# Sus scrofa ZNF622 (Zinc finger protein 622)

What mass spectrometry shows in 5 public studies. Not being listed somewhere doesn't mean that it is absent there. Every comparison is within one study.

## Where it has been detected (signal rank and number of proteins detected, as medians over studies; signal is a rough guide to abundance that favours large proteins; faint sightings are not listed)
  pancreatic ductal organoids | rank 3200 of 8300 (1 study)
  pancreas | rank 3000 of 6500 (2 studies, 2000 to 4000)
  liver | rank 3000 of 5600 (1 study)

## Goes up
  6 months vs 0 months old, large-body Lijiang pigs — longissimus dorsi muscle of large-body Lijiang pigs — 2.9-fold (n=3)